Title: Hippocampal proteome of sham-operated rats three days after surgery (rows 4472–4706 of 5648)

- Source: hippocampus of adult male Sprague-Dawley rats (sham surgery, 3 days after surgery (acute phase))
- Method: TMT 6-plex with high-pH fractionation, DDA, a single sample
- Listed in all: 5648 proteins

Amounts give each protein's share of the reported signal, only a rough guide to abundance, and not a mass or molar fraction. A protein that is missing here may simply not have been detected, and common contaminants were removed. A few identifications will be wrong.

symbol	protein	abundance (ppm)
Magoh	Protein mago nashi homolog	19
Rbck1	RanBP-type and C3HC4-type zinc finger-containing protein 1	19
Dnaaf5	Dynein, axonemal, assembly factor 5	19
Slc25a13	Electrogenic aspartate/glutamate antiporter SLC25A13, mitochondrial	19
Adcy3	Adenylate cyclase type 3	19
Usp22	Ubiquitin carboxyl-terminal hydrolase	19
Fto	Alpha-ketoglutarate-dependent dioxygenase FTO	19
Agfg2	ArfGAP with FG repeats 2	19
Akt2	RAC-beta serine/threonine-protein kinase	19
Gatm	Glycine amidinotransferase, mitochondrial	19
Rps29	Small ribosomal subunit protein uS14	19
Trim23	E3 ubiquitin-protein ligase TRIM23	19
Usp12	Ubiquitin carboxyl-terminal hydrolase 12	19
Sdhd	Succinate dehydrogenase [ubiquinone] cytochrome b small subunit, mitochondrial	19
Phka2		19
Chat	Choline O-acetyltransferase	19
Sema4b	Semaphorin 4B	19
Efnb3	Ephrin-B3	19
Dennd1a	DENN domain containing 1A	19
Ostf1	Osteoclast-stimulating factor 1	19
Commd3	COMM domain-containing protein 3	19
RT1-Aw2	Class I histocompatibility antigen, Non-RT1.A alpha-1 chain	19
Itpk1	Inositol-tetrakisphosphate 1-kinase	19
Taf10		19
Chmp6	Charged multivesicular body protein 6	19
Nanp	N-acylneuraminate-9-phosphatase	19
Mrpl50		19
Siae	Sialate O-acetylesterase	18
Arhgef26	Rho guanine nucleotide exchange factor 26	18
Epg5	Ectopic P-granules 5 autophagy tethering factor	18
Moxd1	Monooxygenase, DBH-like 1	18
Git2	ARF GTPase-activating protein GIT2	18
Atp11c	Phospholipid-transporting ATPase	18
Podxl	Podocalyxin	18
Snap29	Synaptosomal-associated protein 29	18
Neurl4	Neuralized-like protein 4	18
Slc4a1	Band 3 anion transport protein	18
Tmem50b		18
Tmem229a		18
Icam1	Intercellular adhesion molecule 1	18
Aatk	non-specific serine/threonine protein kinase	18
Igfbp5	Insulin-like growth factor-binding protein 5	18
Sts	Steryl-sulfatase	18
F2	Prothrombin	18
Mios	Meiosis regulator for oocyte development	18
Fbxl4	F-box/LRR-repeat protein 4	18
Trim33	Tripartite motif-containing 33	18
Mid1	E3 ubiquitin-protein ligase Midline-1	18
JAK1	Tyrosine-protein kinase	18
Igg-2a	Ig gamma-2A chain C region	18
Acvr1	Activin receptor type-1	18
Coq3	Ubiquinone biosynthesis O-methyltransferase, mitochondrial	18
Phospho1	Phosphoethanolamine/phosphocholine phosphatase 1	18
Gnpat	Dihydroxyacetone phosphate acyltransferase	18
Arhgef10	Rho guanine nucleotide exchange factor 10	18
Maea	E3 ubiquitin-protein transferase MAEA	18
Mtr	Methionine synthase	18
Iba57	Iron-sulfur cluster assembly factor IBA57, mitochondrial	18
Mrps6	Small ribosomal subunit protein bS6m	18
Apoc1	Apolipoprotein C-I	18
Bckdk	Branched-chain alpha-ketoacid dehydrogenase kinase	18
Cog6	Conserved oligomeric Golgi complex subunit 6	18
Cplx3	Complexin 3	18
Stx18	Syntaxin-18	18
Zfp326	DBIRD complex subunit ZNF326	18
Naa30	N-alpha-acetyltransferase 30	18
Emb	Embigin	18
Spata2	Spermatogenesis-associated protein 2	18
Coa5		18
Scn3a	Sodium channel protein type 3 subunit alpha	18
Bhlhe22	Class E basic helix-loop-helix protein 22	18
Vasp	Vasodilator-stimulated phosphoprotein	18
Mrpl41	Large ribosomal subunit protein mL41	18
Acy3	N-acyl-aromatic-L-amino acid amidohydrolase (carboxylate-forming)	18
Ostm1	Osteoclastogenesis associated transmembrane protein 1	18
Ctnnal1	Alpha-catulin	18
Ppp4r1	Serine/threonine-protein phosphatase 4 regulatory subunit 1	18
Serinc3	Serine incorporator 3	18
Vps33a	Vacuolar protein sorting-associated protein 33A	18
Notch1	Neurogenic locus notch homolog protein 1	18
Ubxn2b	UBX domain-containing protein 2B	18
Tmed4	Transmembrane p24 trafficking protein 4	18
Mfsd6	Major facilitator superfamily domain-containing protein 6	18
Trir	Telomerase RNA component interacting RNase	18
Mon1a	Vacuolar fusion protein MON1 homolog	18
Gpr107	Protein GPR107	17
Elavl4	ELAV-like protein 4	17
Arhgef28	Rho guanine nucleotide exchange factor 28	17
Klhl2	Kelch-like protein 2	17
Klhl11	Kelch-like protein 11	17
Dhcr24	Delta(24)-sterol reductase	17
Arfrp1	ADP-ribosylation factor-related protein 1	17
Shfl	Shiftless antiviral inhibitor of ribosomal frameshifting protein homolog	17
Syt17	Synaptotagmin-17	17
Zbtb16	Promyelocytic leukemia zinc finger protein	17
Atp9b	Probable phospholipid-transporting ATPase IIB	17
Gramd4	GRAM domain containing 4	17
Bicd2	Bicaudal D homolog 2 (Drosophila), isoform CRA_a	17
Ahsa2	Activator of HSP90 ATPase homolog 2	17
Dtymk	dTMP kinase	17
Golph3	Golgi phosphoprotein 3	17
C3h9orf78	Similar to human chromosome 9 open reading frame 78	17
Ggh	Gamma-glutamyl hydrolase	17
Snx32	Sorting nexin	17
Polr2i	DNA-directed RNA polymerase subunit	17
Mtss1	MTSS I-BAR domain containing 1	17
Wipi1	WD repeat domain phosphoinositide-interacting protein 1	17
Wars2	tryptophan--tRNA ligase	17
Zc3h18	Zinc finger CCCH domain-containing protein 18	17
Gtf3c4	General transcription factor IIIC subunit 4	17
Bpgm	Phosphoglycerate mutase	17
Dgke	Diacylglycerol kinase	17
Scrib	Protein scribble homolog	17
Tmem47	Transmembrane protein 47	17
Unc5a	Netrin receptor UNC5A	17
Ece2	endothelin-converting enzyme 1	17
Tsfm	Elongation factor Ts, mitochondrial	17
Fhip1b	FHF complex subunit HOOK-interacting protein 1B	17
Lpcat2	Lysophosphatidylcholine acyltransferase 2	17
Ubl3	Ubiquitin-like protein 3	17
Nucks1	Nuclear ubiquitous casein and cyclin-dependent kinase substrate 1	17
Ralyl	Hypothetical LOC294883	17
Rgs3	Regulator of G-protein signaling 3	17
Ndufaf3	NADH dehydrogenase [ubiquinone] 1 alpha subcomplex assembly factor 3	17
Msi2	Musashi RNA-binding protein 2	17
Tsga10	Testis-specific gene 10 protein	17
Stx17	Syntaxin-17	17
Nup133	Nuclear pore complex protein Nup133	17
Fbxo10	F-box protein 10	17
Amacr	Alpha-methylacyl-CoA racemase	17
Fgfr1op2	FGFR1 oncogene partner 2 homolog	17
Nsg2	Neuronal vesicle trafficking-associated protein 2	17
Yipf5	Protein YIPF5	17
Abhd10	Palmitoyl-protein thioesterase ABHD10, mitochondrial	17
Ago1	Protein argonaute	17
Ddo	D-aspartate oxidase	17
Lyrm7	Complex III assembly factor LYRM7	17
Pcyt1b	Choline-phosphate cytidylyltransferase B	17
Rprd1a	Regulation of nuclear pre-mRNA domain-containing protein 1A	17
Syt4	Synaptotagmin-4	16
Mrps23	Small ribosomal subunit protein mS23	16
Preb	Guanine nucleotide-exchange factor SEC12	16
Smchd1	Structural maintenance of chromosomes flexible hinge domain containing 1	16
Polr2h	DNA-directed RNA polymerases I, II, and III subunit RPABC3	16
Doc2a	Double C2-like domain-containing protein alpha	16
Qrsl1	Glutamyl-tRNA(Gln) amidotransferase subunit A, mitochondrial	16
Tatdn1	Deoxyribonuclease TATDN1	16
Rabgap1l	RAB GTPase activating protein 1-like	16
Bcat2	Branched-chain-amino-acid aminotransferase, mitochondrial	16
Tspan3	Tetraspanin	16
Timm8b	Mitochondrial import inner membrane translocase subunit Tim8 B	16
Fyco1	FYVE and coiled-coil domain-containing protein 1	16
Ankrd34a	Ankyrin repeat domain-containing protein 34A	16
Rhbdf1	Inactive rhomboid protein 1	16
Tnrc6b	Trinucleotide repeat containing adaptor 6B	16
Col15a1	Collagen alpha-1(XV) chain	16
Msra	Mitochondrial peptide methionine sulfoxide reductase	16
Scfd2	Sec1 family domain containing 2	16
Vash1	Vasohibin 1	16
Cptp	Ceramide-1-phosphate transfer protein	16
Smarcd1	SWI/SNF related, matrix associated, actin dependent regulator of chromatin, subfamily d, member 1	16
Sra1	Steroid receptor RNA activator 1	16
Baiap3	BAI1-associated protein 3	16
Cyb5r2	NADH-cytochrome b5 reductase 2	16
Galns	N-acetylgalactosamine-6-sulfatase	16
Klhdc4	Kelch domain containing 4	16
Capn7	Calpain-7	16
Paqr4	Progestin and adipoQ receptor family member 4	16
Clcn7	H(+)/Cl(-) exchange transporter 7	16
Nudcd2	NudC domain-containing protein 2	16
Grn	Progranulin	16
C1h11orf58	Small acidic protein	16
Cope	Coatomer subunit epsilon	16
Azi2	5-azacytidine-induced protein 2	16
Sppl2a	Signal peptide peptidase-like 2A	16
S1pr1	Sphingosine 1-phosphate receptor 1	16
Spock1	Sparc/osteonectin, cwcv and kazal like domains proteoglycan 1	16
Sap30bp	SAP30 binding protein	16
Rab27a	Ras-related protein Rab-27A	16
P4ha1	Prolyl 4-hydroxylase subunit alpha-1	16
Gipc1	PDZ domain-containing protein GIPC1	16
Neto2	Neuropilin and tolloid-like protein 2	16
Lmbrd1	Lysosomal cobalamin transport escort protein LMBD1	16
Lsm11		16
Cirbp	Cold-inducible RNA-binding protein	16
Msto1	Protein misato homolog 1	16
Lmod1	Leiomodin-1	16
Ppig	Peptidyl-prolyl cis-trans isomerase G	16
Wdr45	WD repeat domain phosphoinositide-interacting protein 4	16
Gtf2a1	Transcription initiation factor IIA subunit 1	16
Cxcl12	Stromal cell-derived factor 1	16
Rnf185	E3 ubiquitin-protein ligase RNF185	16
Itm2b	Integral membrane protein 2B	16
Pisd	Phosphatidylserine decarboxylase proenzyme, mitochondrial	16
Tmeff1	Tomoregulin-1	16
Babam2	BRISC and BRCA1-A complex member 2	16
Serac1	Protein SERAC1	16
Meak7	MTOR-associated protein MEAK7	16
Dkk3	Dickkopf-related protein 3	16
Ano3	Anoctamin	16
Safb2	Scaffold attachment factor B2	16
Aqr		16
Pgbd5	PiggyBac transposable element derived 5	16
Bcl11b	BCL11 transcription factor B	16
Dera	deoxyribose-phosphate aldolase	16
Hypk		16
Gabrb3	Gamma-aminobutyric acid receptor subunit beta-3	16
Ttc38	Tetratricopeptide repeat protein 38	16
Slco3a1	Solute carrier organic anion transporter family member 3A1	15
Nubpl	Iron-sulfur cluster transfer protein NUBPL	15
Cdk5r2	Cyclin-dependent kinase 5 regulatory subunit 2	15
Pofut2	GDP-fucose protein O-fucosyltransferase 2	15
Tdrd3	Tudor domain-containing protein 3	15
Stau1	Double-stranded RNA-binding protein Staufen homolog 1	15
Zfyve16	Zinc finger FYVE domain-containing protein 16	15
Mcrip1	Mapk-regulated corepressor-interacting protein 1	15
Hdac3	Histone deacetylase 3	15
Mrpl47		15
Pcdhgc3	Protocadherin gamma-C3	15
Plcxd3	Phosphatidylinositol-specific phospholipase C, X domain containing 3	15
Grm8	Metabotropic glutamate receptor 8	15
Il6st	Interleukin-6 receptor subunit beta	15
A0A0G2K8L9		15
F13a1	Coagulation factor XIII A chain	15
Nars2	asparagine--tRNA ligase	15
Plekhg1	Pleckstrin homology and RhoGEF domain containing G1	15
Tmem143	Transmembrane protein 143	15
Aifm2	Ferroptosis suppressor protein 1	15
Prorp	Mitochondrial ribonuclease P catalytic subunit	15
Pcid2	PCI domain-containing protein 2	15
Rnf31	RBR-type E3 ubiquitin transferase	15
Cdh8	Cadherin-8	15
Mrps7	Small ribosomal subunit protein uS7m	15
Pllp	Plasmolipin	15
Amfr	E3 ubiquitin-protein ligase AMFR	15